V5HPD7 – Putative aaa+-type atpase in Ixodes ricinus

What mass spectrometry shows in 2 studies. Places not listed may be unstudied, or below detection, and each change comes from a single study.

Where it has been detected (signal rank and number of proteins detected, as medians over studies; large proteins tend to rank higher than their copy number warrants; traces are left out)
- midgut — #310 of 940 (2 studies, 180 to 450)

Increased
- midgut of adult female Ixodes ricinus ticks; 1 day of feeding vs unfed: 1.9× (n=3)
- midgut of adult female Ixodes ricinus ticks; 6 days after detachment vs unfed: 2.2× (n=3)